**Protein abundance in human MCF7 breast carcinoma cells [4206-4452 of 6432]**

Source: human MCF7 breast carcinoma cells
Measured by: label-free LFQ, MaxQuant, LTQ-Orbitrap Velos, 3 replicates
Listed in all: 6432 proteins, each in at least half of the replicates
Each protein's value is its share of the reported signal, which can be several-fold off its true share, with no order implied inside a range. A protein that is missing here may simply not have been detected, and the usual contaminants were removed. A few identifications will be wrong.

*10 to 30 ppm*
gene	accession
ABCB10	Q9NRK6
ABCB7	O75027
ABHD16A	O95870
ABHD17C	Q6PCB6
ACP6	Q9NPH0
ACTR8	Q9H981
AFF4	Q9UHB7
AFG2B	Q9BVQ7
AGPAT3	Q9NRZ7
AGTRAP	Q6RW13
AKAP17A	Q02040
APPL2	Q8NEU8
ARID4B	Q4LE39
ARL2BP	Q9Y2Y0
ARL8B	Q9NVJ2
ARMC1	Q9NVT9
ARNT	P27540
ASB6	Q9NWX5
ATG2B	Q96BY7
ATP6V1F	Q16864
ATXN3	P54252
B4DDJ2	B4DDJ2
B4DL54	B4DL54
C17orf75	Q9HAS0
C1GALT1	Q9NS00
C3orf38	Q5JPI3
CACTIN	Q8WUQ7
CASP3	P42574
CD151	P48509
CDCA5	Q96FF9
CDK12	Q9NYV4
CDK4	P11802
CDS1	Q92903
CENPH	Q9H3R5
CEP41	Q9BYV8
CERCAM	Q5T4B2
CHD7	Q9P2D1
CHMP6	Q96FZ7
CHMP7	Q8WUX9
CIAO3	Q9H6Q4
CLK1	P49759
CLK4	Q9HAZ1
CLSPN	Q9HAW4
CLTA	P09496
CNNM3	Q8NE01
CNTN1	Q12860
COMMD5	Q9GZQ3
COQ3	Q9NZJ6
COX7C	P15954
CPPED1	Q9BRF8
CRLF3	Q8IUI8
CRYL1	Q9Y2S2
CSNK1G3	Q9Y6M4
CTNNAL1	Q9UBT7
CTSC	P53634
DCAKD	Q8WVC6
DEF6	Q9H4E7
DENND10/DENND10P1	Q8TCE6
DFFA	O00273
DGUOK	Q16854
DHX33	Q9H6R0
DIS3L	Q8TF46
DNAJC19	Q96DA6
DNAL1	Q4LDG9
DOCK1	Q14185
DPH6	Q7L8W6
DPM3	Q9P2X0
DPYSL3	Q14195
EEF1AKMT2	Q5JPI9
EHBP1	Q8NDI1
ENGASE	Q8NFI3
ESS2	Q96DF8
EXOC6	Q8TAG9
FAF1	Q9UNN5
FAM241A	Q8N8J7
FAM98C	Q17RN3
FARP2	O94887
FAT1	Q14517
FBXO11	Q86XK2
FBXO3	Q9UK99
FKBP9	O95302
FN3KRP	Q9HA64
FNDC3B	Q53EP0
FOCAD	Q5VW36
FOXP1	Q9H334
FSAF1	Q8NDD1
FZD6	O60353
GGA2	Q9UJY4
GLMN	Q92990
GLUL	P15104
GNG12	Q9UBI6
GSE1	Q14687
GTF2B	Q00403
HAUS7	Q99871
HDGFL3	Q9Y3E1
HEATR3	Q7Z4Q2
HMG20A	Q9NP66
HMG20B	Q9P0W2
HTRA2	O43464
IFIH1	Q9BYX4
IFT22	Q9H7X7
IGBP1	P78318
IPO8	O15397
IRAK1	P51617
IRGQ	Q8WZA9
ITPR2	Q14571
KCTD15	Q96SI1
KDM5A	P29375
KDSR	Q06136
KIFC1	Q9BW19
KLHL11	Q9NVR0
KMT2C	Q8NEZ4
KNL1	Q8NG31
KRIT1	O00522
LDLR	P01130
LENG9	Q96B70
LETMD1	Q6P1Q0
LIPA	P38571
LSM6	P62312
MANEAL	Q5VSG8
MAP7D1	Q3KQU3
MAPK9	P45984
MAPKAPK5	Q8IW41
MAPT	P10636
MECP2	P51608
MECR	Q9BV79
MED18	Q9BUE0
MED6	O75586
MED9	Q9NWA0
MEST	Q5EB52
METTL8	Q9H825
MFN2	O95140
MIDEAS	Q6PJG2
MMTAG2	Q9BU76
MPHOSPH8	Q99549
MRPL14	Q6P1L8
MRPL33	O75394
MRPL43	Q8N983
MRPS11	P82912
MSTO1	Q9BUK6
MTCL2	O94964
MUL1	Q969V5
NAA20	P61599
NANP	Q8TBE9
NBN	O60934
NCOA3	Q9Y6Q9
NDUFAF3	Q9BU61
NDUFV3	P56181
NECAP2	Q9NVZ3
NF1	P21359
NME3	Q13232
NRP1	O14786
NTPCR	Q9BSD7
NUDCD2	Q8WVJ2
NUDCD3	Q8IVD9
NUDT19	A8MXV4
NUDT8	Q8WV74
NUF2	Q9BZD4
NUP35	Q8NFH5
NUSAP1	Q9BXS6
OARD1	Q9Y530
OSBPL2	Q9H1P3
OTUD7B	Q6GQQ9
OXNAD1	Q96HP4
PANK4	Q9NVE7
PARG	Q86W56
PDE4DIP	Q5VU43
PDLIM2	Q96JY6
PHACTR4	Q8IZ21
PHC2	Q8IXK0
PIGK	Q92643
PIK3CB	P42338
PIP4K2A	P48426
PISD	Q9UG56
PITPNC1	Q9UKF7
PKP4	Q99569
PLEKHM2	Q8IWE5
PLXNA1	Q9UIW2
PNPLA8	Q9NP80
PODXL	O00592
POGLUT2	Q6UW63
PPP4R3B	Q5MIZ7
PQBP1	O60828
PTK7	Q13308
PXDN	Q92626
RAB32	Q13637
RAB4A	P20338
RABEP1	Q15276
RBM47	A0AV96
RCE1	Q9Y256
RGPD5/RGPD8	Q99666
RILPL1	Q5EBL4
RP9	Q8TA86
RPL37	P61927
RWDD2B	P57060
SACS	Q9NZJ4
SAMD4B	Q5PRF9
SASS6	Q6UVJ0
SCAF11	Q99590
SCFD2	Q8WU76
SCLY	Q96I15
SDCBP	O00560
SEC14L1	Q92503
SEPHS2	Q99611
SLC4A7	Q9Y6M7
SMTN	P53814
SMYD2	Q9NRG4
SNX24	Q9Y343
SPDEF	O95238
SPTY2D1	Q68D10
ST7	Q9NRC1
STBD1	O95210
STEAP3	Q658P3
STK25	O00506
STX10	O60499
SUDS3	Q9H7L9
TACC1	O75410
TACC2	O95359
TAOK2	Q9UL54
TBCC	Q15814
TBCEL	Q5QJ74
TDRKH	Q9Y2W6
TFF1	P04155
TIMP1	P01033
TOX4	O94842
TRAM1	Q15629
TRIM21	P19474
TRIT1	Q9H3H1
TYK2	P29597
UACA	Q9BZF9
UBAC2	Q8NBM4
UBE2B	P63146
UBE2F	Q969M7
UBN2	Q6ZU65
UCKL1	Q9NWZ5
UIMC1	Q96RL1
USE1	Q9NZ43
USP19	A4UCT4
VMA22	Q96NT0
VPS41	P49754
YEATS4	O95619
YIPF4	Q9BSR8
YTHDC2	Q9H6S0
ZMYM4	Q5VZL5
ZNF277	Q9NRM2
ZNF800	Q2TB10
ZNF830	Q96NB3